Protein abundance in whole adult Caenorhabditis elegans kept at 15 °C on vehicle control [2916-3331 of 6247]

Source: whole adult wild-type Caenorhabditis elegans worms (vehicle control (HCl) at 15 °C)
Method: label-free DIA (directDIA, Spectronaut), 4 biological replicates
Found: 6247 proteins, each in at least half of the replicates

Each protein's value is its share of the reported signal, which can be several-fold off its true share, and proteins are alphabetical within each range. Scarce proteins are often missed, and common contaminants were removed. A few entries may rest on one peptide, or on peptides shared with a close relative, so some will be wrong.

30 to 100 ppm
UDP-glucuronosyltransferase (AC3.2)
glucuronosyltransferase (AC3.7)
Acyl-coenzyme A oxidase acox-3 (acox-3)
Adr-2-binding protein 1 (adbp-1)
Nicastrin (aph-2)
Fungal lipase-like domain-containing protein (B0035.13)
C3H1-type domain-containing protein (B0336.3a)
Charged multivesicular body protein 2b (C01A2.4)
Acetyltransf_18 domain-containing protein (C01B10.11)
EGF-like domain-containing protein (C01B10.6a)
Transcription initiation factor IIF subunit alpha (C01F1.1)
Sensitive to high expression protein 9, mitochondrial (C01H6.8a)
Uncharacterized GTP-binding protein C02F5.3 (C02F5.3)
Arrestin C-terminal-like domain-containing protein (C04C11.2)
ATP synthase subunit s, mitochondrial (C05C8.1a)
KRR1 small subunit processome component (C05C8.2)
DUF3598 domain-containing protein (C05D2.8)
Ammonium transporter (C05E11.5)
Matrix-remodeling-associated protein 7 (C05G5.3)
Major facilitator superfamily (MFS) profile domain-containing protein (C06H5.6a)
Uncharacterized protein C08B11.9 (C08B11.9)
NADAR domain-containing protein (C08E8.4)
FGFR1 oncogene partner 2 homolog (C14B1.8)
ShKT domain-containing protein (C14C6.5a)
TropoNin T (C14F5.3b)
Pyridoxal-dependent decarboxylase domain-containing protein 1 (C14H10.3a)
Acyl-coenzyme A thioesterase 8 (C17C3.1a)
F-box domain-containing protein (C17F4.5)
WD_REPEATS_REGION domain-containing protein (C18E3.5)
C-CAP\/cofactor C-like domain-containing protein (C18E3.6a)
Neuroglian (C18F3.2b)
Cobalamin adenosyltransferase-like domain-containing protein (C26E6.11)
RNA-binding protein FUS (C27H5.3a)
CHK kinase-like domain-containing protein (C29F7.1)
C33H5.10
TPR_REGION domain-containing protein (C34B2.5)
Glucose-methanol-choline oxidoreductase N-terminal domain-containing protein (C34C6.4)
rRNA-processing protein UTP23 homolog (C34E10.10)
C34E7.4
C34G6.4a
Ras-related C3 botulinum toxin substrate 1 (C35C5.4a)
Microtubule-associated protein futsch (C36A4.5)
K Homology domain-containing protein (C36E6.1b)
Fatty acid synthase (C41A3.1a)
SAP domain-containing protein (C43E11.1)
ANK_REP_REGION domain-containing protein (C43H6.3)
NudC domain-containing protein 1 (C44E4.5)
Glutamine synthetase (C45B2.5)
Major facilitator superfamily (MFS) profile domain-containing protein (C46C2.2)
Dymeclin (C47D12.2)
ADP\/ATP translocase (C47E12.2)
DNA-directed RNA polymerase III subunit RPC3 (C48E7.2)
FHA domain-containing protein (C49A9.9a)
Exportin-T (C49H3.10a)
Malonyl-CoA:ACP transacylase (MAT) domain-containing protein (C50D2.9)
RING-type E3 ubiquitin transferase (C52E12.1a)
Gamma-glutamyltranspeptidase 1 (C53D5.5a)
Inositol oxygenase (C54E4.5)
Nucleotide PPase (C54G4.6)
Leucine-rich repeat-containing protein (C56A3.5)
Caveolin-1 (cav-1)
Cyclin-dependent kinase 2 (cdk-2)
Cell death protein 3 (ced-3)
Cysteine and histidine-rich domain-containing protein 1 (chp-1)
NADPH-dependent 3-demethoxyubiquinone 3-hydroxylase, mitochondrial (clk-1)
Protein clpf-1 (clpf-1)
Cap-specific mRNA (nucleoside-2'-O-)-methyltransferase 1 (cmtr-1)
Protein disulfide isomerase crld-1 (crld-1)
Exosome complex component RRP46 homolog (crn-5)
G2/mitotic-specific cyclin-B3 (cyb-3)
SGS domain-containing protein (D1054.3a)
HTH OST-type domain-containing protein (D1081.7)
Cell division cycle 5-like protein (D1081.8)
DUF19 domain-containing protein (D1086.12a)
TPR_REGION domain-containing protein (D2005.4)
Cholesterol 7-desaturase (daf-36)
Deoxyhypusine synthase (dhps-1)
DnaJ homolog dnj-10 (dnj-10)
DnaJ homolog dnj-2 (dnj-2)
Dipeptidyl peptidase family member 2 (dpf-2)
2-(3-amino-3-carboxypropyl)histidine synthase subunit 1 (dph-1)
AP-2 complex subunit mu (dpy-23)
Ribonuclease 3 (drsh-1)
SMP-30\/Gluconolactonase\/LRE-like region domain-containing protein (E01A2.10)
Protein kinase domain-containing protein (E02H4.6)
Anaphase-promoting complex subunit emb-1 (emb-1)
Abnormal embryogenesis protein 30 (emb-30)
Emerin homolog 1 (emr-1)
Endoribonuclease endu-1 (endu-1)
Ethanolamine-phosphate phospho-lyase homolog 1 (eppl-1)
RNA helicase (F01F1.7)
Helicase SKI2W (F01G4.3)
Peptidase M14 carboxypeptidase A domain-containing protein (F02D8.4)
Uncharacterized protein F07F6.4 (F07F6.4)
Apolipoprotein L3-like (F07F6.8)
DUF19 domain-containing protein (F08D12.7)
WD_REPEATS_REGION domain-containing protein (F08G12.2)
Ground-like domain-containing protein (F09D12.1)
PI31_Prot_N domain-containing protein (F09E5.7)
DNA polymerase delta catalytic subunit (F10C2.4)
RRM domain-containing protein (F11A10.7)
Cleavage and polyadenylation specificity factor subunit 4 (F11A10.8)
Probable DNA polymerase delta small subunit (F12F6.7)
Transmembrane protein (F13D12.5)
Uncharacterized protein F15A4.10 (F15A4.10)
Fatty-acid and retinol-binding protein 1 (F15B9.1)
F17C11.2
Phosphatidylinositol glycan, class T (F17C11.7a)
Aspartate dehydrogenase domain-containing protein (F17C8.9)
MARVEL domain-containing protein (F17H10.2a)
Uncharacterized protein F19C6.2 (F19C6.2)
F19F10.9
Uncharacterized protein F21D5.5 (F21D5.5)
Ribonuclease H2 subunit B wHTH domain-containing protein (F21D5.6)
Peptidase A1 domain-containing protein (F21F8.4)
Multidrug resistance-associated protein 1 (F21G4.2)
Calcium load-activated calcium channel homolog (F22B5.10)
ShKT domain-containing protein (F23B12.4a)
Pre-mRNA-processing factor 39 (F25B4.5)
ADP\/ATP translocase (F25B4.7)
Succinate dehydrogenase assembly factor 3 (F25H9.7a)
Core-2\/I-Branching enzyme (F26D2.3a)
DUF38 domain-containing protein (F31F4.15a)
Retinol dehydrogenase 7 (F35B12.2)
Phospholipase A2 (F35C11.5)
CUB-like domain-containing protein (F35E12.10)
Spindle and kinetochore-associated protein 2 (F35H10.6)
Uncharacterized protein F36G3.2 (F36G3.2)
Uncharacterized protein F37A4.2 (F37A4.2)
HAD family phosphatase (F37H8.3a)
Galectin (F38A5.3a)
Phosphoribosylglycinamide formyltransferase (F38B6.4)
ADF-H domain-containing protein (F38E9.5)
Enoyl-CoA hydratase domain-containing protein 3, mitochondrial (F38H4.8a)
Enoyl reductase (ER) domain-containing protein (F39B2.3)
RIIa domain-containing protein (F39H12.3)
EGF-like domain-containing protein (F40A3.2)
ZM domain-containing protein (F41B4.1)
F44A6.1a
Brix domain-containing protein F44G4.1 (F44G4.1)
Myosin motor domain-containing protein (F46C3.3a)
Acyl-CoA synthetase family member 2, mitochondrial (F46E10.1a)
C2H2-type domain-containing protein (F46F11.8)
Beta-lactamase-related domain-containing protein (F46H5.8)
OCIA domain-containing protein (F48C1.6)
CHK kinase-like domain-containing protein (F49C12.7a)
Uncharacterized protein F52C9.3 (F52C9.3)
Glycoside hydrolase family 31 N-terminal domain-containing protein (F52D1.1)
LysM domain-containing protein (F52E1.13c)
Diminuto-like protein (F52H2.6a)
WD_REPEATS_REGION domain-containing protein (F53C11.8)
Beta,beta-carotene 9',10'-oxygenase (F53C3.12)
Probable 3-hydroxyacyl-CoA dehydrogenase F54C8.1 (F54C8.1)
Ovule protein (F54C9.3)
RING-CH-type domain-containing protein (F55A3.1)
CCA tRNA nucleotidyltransferase 1, mitochondrial (F55B12.4)
Periodic tryptophan protein 2 homolog (F55F8.3)
RNA polymerase II-associated protein 1 N-terminal domain-containing protein (F56B3.4a)
Ribosomal protein L2 C-terminal domain-containing protein (F56B3.8a)
F56C9.11
C-type lectin domain-containing protein (F56D6.2)
Nose resistant-to-fluoxetine protein N-terminal domain-containing protein (F56F3.2a)
ABC transmembrane type-1 domain-containing protein (F57A10.3)
Putative pyridoxamine 5'-phosphate oxidase (F57B9.1)
DUF148 domain-containing protein (F57H12.6)
Amphiphysin (F58G6.1)
Ribosomal RNA-processing protein 40 (F59C6.4)
Monoglyceride lipase faah-4 (faah-4)
FAM161 homolog famh-136 (famh-136)
Delta(5) fatty acid desaturase fat-4 (fat-4)
Delta(9)-fatty-acid desaturase fat-6 (fat-6)
WD repeat-containing protein fzy-1 (fzy-1)
Glutamate--cysteine ligase (gcs-1)
Gut esterase 1 (ges-1)
Cytoplasmic FMR1-interacting protein homolog (gex-2)
ATP-dependent RNA helicase glh-3 (glh-3)
Probable N-acetylgalactosaminyltransferase 7 (gly-7)
GPN-loop GTPase 1 (gop-2)
Guanine nucleotide-binding protein alpha-16 subunit (gpa-16)
Glutathione transferase omega-1 (gsto-1)
Protein rogdi homolog (H14A12.3)
Methyltransferase type 11 domain-containing protein (H20J04.9)
tRNA (uracil(54)-C(5))-methyltransferase (H24K24.4a)
DNA mismatch repair proteins mutS family domain-containing protein (H26D21.2)
glutaminyl-peptide cyclotransferase (H27A22.1a)
WW domain-binding protein 11 (H28G03.2a)
LNS2\/PITP domain-containing protein (H37A05.1)
Small RNA 2'-O-methyltransferase (henn-1)
Kinetochore protein Nuf2 homolog (him-10)
Ig-like and fibronectin type-III domain-containing protein 2 (igdb-2)
Innexin-12 (inx-12)
Innexin-8 (inx-8)
K02F3.3
J domain-containing protein (K02G10.8a)
U1 small nuclear ribonucleoprotein 70 kDa (K04G7.10)
Large ribosomal subunit protein mL64 (K07A1.10)
Arginyl-tRNA--protein transferase 1 (K07A1.9a)
Phospholipid\/glycerol acyltransferase domain-containing protein (K07B1.5a)
K07D4.8
Leydig cell tumor 10 kDa protein homolog (K07F5.15)
GOLD domain-containing protein (K08E4.6)
CYtochrome P450 family (K09D9.2)
MARVEL domain-containing protein (K09G1.1b)
Ubiquitin-like domain-containing protein (K10C2.12)
CUB-like domain-containing protein (K10D11.1)
STAS domain-containing protein (K12G11.2)
Ribosome biogenesis protein BRX1 homolog (K12H4.3)
E3 ubiquitin-protein ligase makorin (lep-2)
Protein lgg-1 (lgg-1)
Protein lin-10 (lin-10)
Protein lin-61 (lin-61)
Lipase lipl-5 (lipl-5)
K Homology domain-containing protein (M01A10.1)
Kinesin motor domain-containing protein (M01E11.6)
BBS2_C domain-containing protein (M03C11.6)
U4\/U6 small nuclear ribonucleoprotein Prp3 (M03C11.7)
FAD dependent oxidoreductase domain-containing protein (M04B2.4)
FHA domain-containing protein (M4.1a)
Kinesin light chain (M7.2a)
M88.2
Iron-binding zinc finger CDGSH type domain-containing protein (M88.7)
Muscleblind-like protein (mbl-1)
Uncharacterized protein mdmh-35 (mdmh-35)
tRNA (guanine-N(7)-)-methyltransferase (metl-1)
Mitotic chromosome and X-chromosome-associated protein mix-1 (mix-1)
Methylmalonic aciduria type A homolog, mitochondrial (mmaa-1)
Probable pre-mRNA-splicing factor ATP-dependent RNA helicase mog-5 (mog-5)
Mannosyl-oligosaccharide glucosidase (mogs-1)
MO25-like protein 2 (mop-25.2)
Small ribosomal subunit protein uS15m (mrps-15)
Small ribosomal subunit protein uS5m (mrps-5)
Metaxin-2 homolog (mtx-2)
N-acyl-phosphatidylethanolamine-hydrolyzing phospholipase D 2 (nape-2)
Zinc metalloproteinase nas-37 (nas-37)
RNA cytidine acetyltransferase (nath-10)
Nuclear cap-binding protein subunit 1 (ncbp-1)
Kinetochore protein ndc-80 (ndc-80)
Nudix hydrolase 3 (ndx-3)
Putative nudix hydrolase 7 (ndx-7)
NAD-capped RNA hydrolase ndx-9 (ndx-9)
Nuclear envelope integral membrane protein (nemp-1)
Neprilysin-1 (nep-1)
Nuclear pore complex protein 15 (npp-15)
Protein npp-24 (npp-24)
Nose resistant to fluoxetine protein 6 (nrf-6)
Odorant response abnormal protein 4 (odr-4)
CCCH-type zinc finger protein oma-1 (oma-1)
Ubiquitin thioesterase otubain-like (otub-1)
Serine/threonine-protein kinase pak-2 (pak-2)
Integrin beta pat-3 (pat-3)
Prolyl carboxy peptidase like protein 5 (pcp-5)
Protein kinase C-like 3 (pkc-3)
Mitogen-activated protein kinase pmk-1 (pmk-1)
Protein arginine N-methyltransferase 5 (prmt-5)
R04D3.3
Mitochondrial import inner membrane translocase subunit Tim29 (R04F11.5)
Pept_C1 domain-containing protein (R07E3.1a)
Cytochrome C oxidase subunit II (R11.4)
R13F6.1
DUF5683 domain-containing protein (R144.11)
Uncharacterized protein R144.12 (R144.12)
PID domain-containing protein (R148.5a)
Ras-related protein rab-39 (rab-39)
Ras-related protein Rap-1 (rap-1)
Calcipressin-like protein (rcan-1)
DNA-directed RNA polymerase II subunit RPB2 (rpb-2)
DNA-directed RNA polymerase I subunit RPA2 homolog (rpoa-2)
Ribosomal RNA processing protein 1 homolog (rrp-1)
Probable splicing factor, arginine/serine-rich 7 (rsp-7)
Splicing factor 3B subunit 4 (sap-49)
Spliceosome associated factor 3, U4/U6 recycling protein (sart-3)
Systemic RNA interference defective protein 1 (sid-1)
Protein simr-1 (simr-1)
Regulator of nonsense transcripts 1 (smg-2)
Nonsense-mediated mRNA decay factor SMG9 (smg-9)
Putative zinc finger matrin-type protein snu-23 (snu-23)
Superoxide dismutase [Mn] 2, mitochondrial (sod-3)
Spindle-defective protein 5 (spd-5)
Transcription elongation factor SPT5 (spt-5)
Sperm-specific class P protein 16 (ssp-16)
STE20-related kinase adapter protein strd-1 (strd-1)
SWI/SNF chromatin-remodeling accessory subunit 2 (swsn-2.2)
Putative syntaxin-4 (syx-4)
BPTI\/Kunitz inhibitor domain-containing protein (T01D1.3)
Nuclear pore complex protein Nup85 (T01G9.4)
Gamma-glutamyltransferase (T03D8.6a)
Tubulin beta chain (T04H1.9)
T05A7.1
Nuclear receptor domain-containing protein (T05B9.1)
Uncharacterized protein T05G5.5 (T05G5.5)
Nucleolar pre-ribosomal-associated protein 1 C-terminal domain-containing protein (T05H4.10)
Glycosyltransferase family 92 protein (T06A1.5)
HotDog ACOT-type domain-containing protein (T07D3.9a)
U6 snRNA-associated Sm-like protein LSm2 (T10G3.6a)
Major facilitator superfamily (MFS) profile domain-containing protein (T12B3.2)
Acyl-CoA-binding domain-containing protein 6 (T12D8.3)
Matrin-type domain-containing protein (T13H5.4)
VWFA domain-containing protein (T14B4.3)
CHK kinase-like domain-containing protein (T16G1.7)
Putative aminopeptidase-2 (T16G12.1)
Phosphofurin acidic cluster sorting protein 2 (T18H9.7)
Uncharacterized protein T19C3.4 (T19C3.4)
Uncharacterized protein T19C3.5 (T19C3.5)
TYR_PHOSPHATASE_2 domain-containing protein (T19D2.2)
Protein ECT2 (T19E10.1a)
RING-type domain-containing protein (T20F5.6)
Gamma-aminobutyric acid receptor subunit beta (T21C12.1c)
Amiloride-sensitive sodium channel (T21C9.3b)
Autophagy-related protein 9 (T22H9.2a)
Hepatocellular carcinoma-associated antigen 59 (T23G11.4)
Neurotransmitter-gated ion-channel ligand-binding domain-containing protein (T27A1.4)
F-box domain-containing protein (T28B4.1a)
Probable phospholipid-transporting ATPase tat-5 (tat-5)
Tar DNA-binding protein homolog 1 (tdp-1)
Transmembrane protein 135 homolog (tmem-135)
Tensin homolog (tns-1)
Transducer of Cdc42-dependent actin assembly protein 1 homolog (toca-1)
Transcription initiation factor IIB (ttb-1)
Tax1-binding protein 3 homolog (txbp-3)
Ubiquitin conjugation factor E4 ufd-2 (ufd-2)
E3 UFM1-protein ligase 1 homolog (ufl-1)
Putative UDP-glucuronosyltransferase ugt-47 (ugt-47)
V-type proton ATPase 116 kDa subunit a 1 (unc-32)
Protein unc-33 (unc-33)
Basement membrane proteoglycan (unc-52)
Endophilin-A homolog (unc-57)
W03D8.6b
39S ribosomal protein L30, mitochondrial (W04B5.4)
RRM domain-containing protein (W05F2.6a)
W07E11.4
Elongator complex protein 5 (W09B6.4a)
ABC transporter ATP-binding protein/permease wht-3 (wht-3)
AP-1 complex subunit gamma (Y105E8A.9)
UBC core domain-containing protein (Y110A2AR.2d)
NECAP PHear domain-containing protein (Y110A2AR.3a)
SH2 domain-containing protein (Y110A7A.10)
WD_REPEATS_REGION domain-containing protein (Y111B2A.12a)
UAA transporter (Y111B2A.20a)
DNA replication complex GINS protein SLD5 (Y113G7B.24a)
DNA repair and recombination protein RAD54B (Y116A8C.13a)
Carbonic anhydrase (Y116A8C.28c)
Splicing factor U2AF 35 kDa subunit (Y116A8C.35a)
Intersectin-1 (Y116A8C.36a)
Ig-like domain-containing protein (Y119C1B.9)
NAD kinase 2, mitochondrial (Y17G7B.10b)
RNA exonuclease 4 (Y17G7B.12)
NAD(P)H-hydrate epimerase (Y18D10A.3)
Solute carrier family 12 member 1 (Y37A1C.1c)
tRNA-dihydrouridine(47) synthase (Y37E11B.5)
N-alpha-acetyltransferase 40 (Y38A10A.7)
Isochorismatase-like domain-containing protein (Y38C1AA.3a)
Complex I-B12 (Y38E10A.24)
AAA+ ATPase domain-containing protein (Y38F2AR.7)
Structural protein (Y39B6A.37)
Ribosomal protein S24\/S35 mitochondrial conserved domain-containing protein (Y39B6A.39a)
TPX2 domain-containing protein (Y39G10AR.12a)
Solute carrier family 25 member 46 (Y40B1B.8)
Amino acid transporter transmembrane domain-containing protein (Y43F4B.7)
SH3 domain-containing protein (Y44E3A.4)
carnitine O-palmitoyltransferase (Y46G5A.17)
TPR_REGION domain-containing protein (Y47A7.1)
Ras-related protein Rab-35 (Y47D3A.25)
Nucleotidyl transferase domain-containing protein (Y47D9A.1a)
Ubiquitin-like protease family profile domain-containing protein (Y48A5A.2)
Serine-rich adhesin for platelets (Y48C3A.12a)
tRNA pseudouridine(55) synthase (Y48C3A.20)
Failed axon connections homolog (Y48C3A.3)
ATP-binding cassette sub-family B member 8, mitochondrial (Y48G8AL.11a)
Major facilitator superfamily (MFS) profile domain-containing protein (Y51A2D.18)
Integrator complex subunit 5 (Y51A2D.7b)
U3 small nucleolar RNA-associated protein 13 C-terminal domain-containing protein (Y53C12B.1)
Glutathione S-transferase (Y53F4B.35)
B3\/B4 tRNA-binding domain-containing protein (Y54E10A.6)
RNA helicase (Y54G11A.3)
TPR_REGION domain-containing protein (Y54G11A.8a)
RRM domain-containing protein (Y55F3AM.3a)
Zinc transporter ZIP8 (Y55F3BL.2a)
Not3 domain-containing protein (Y56A3A.1a)
Homeobox protein cut-like (Y56A3A.7a)
3'-5' exonuclease domain-containing protein (Y57A10A.13)
MATH domain-containing protein (Y57A10A.18e)
MATH domain-containing protein (Y59A8B.12)
Serine aminopeptidase S33 domain-containing protein (Y60A3A.7)
Bms1-type G domain-containing protein (Y61A9LA.10)
Calcium-transporting ATPase (Y67D8C.10b)
Phospholipase A2 (Y69A2AL.2)
PEST proteolytic signal-containing nuclear protein (Y69A2AR.28)
tRNA (guanine(10)-N2)-methyltransferase homolog (Y71F9AL.1)
Ras-related protein Rab-18 (Y71H2AM.12)
Proton-coupled zinc antiporter SLC30A9, mitochondrial (Y71H2AM.9)
Protein BFR2 (Y73E7A.2)
U3 small nucleolar ribonucleoprotein protein MPP10 (Y75B8A.7)
DUF833-domain-containing protein (Y80D3A.9)
PPIase cyclophilin-type domain-containing protein (Y87G2A.6)
HECT-type E3 ubiquitin transferase (Y92H12A.2b)
SET domain-containing protein (Y92H12BR.6)
DZF domain-containing protein (Y95B8A.8)
28S ribosomal protein S18a, mitochondrial (ZC262.8)
RRM domain-containing protein (ZC404.8)
poly(A)-specific ribonuclease (ZC518.3b)
Transthyretin-like family protein (ZC64.2)
ZK1055.1
Protein F37C4.5 (ZK1055.6b)
Probable RNA 3'-terminal phosphate cyclase-like protein (ZK1127.5)
SHSP domain-containing protein (ZK1128.7)
ZK1248.3a
Cation efflux protein cytoplasmic domain-containing protein (ZK185.5)
K Homology domain-containing protein (ZK418.9b)
DDB1- and CUL4-associated factor 13 (ZK430.7)
Peptidase M3A\/M3B catalytic domain-containing protein (ZK550.3)
Putative ATP-dependent RNA helicase ZK686.2 (ZK686.2)
Innexin (ZK792.3)
EF-hand domain-containing protein (ZK856.8)
UPAR\/Ly6 domain-containing protein (ZK863.8)
HD domain-containing protein (ZK909.3)
Thioredoxin domain-containing protein (ZK973.11)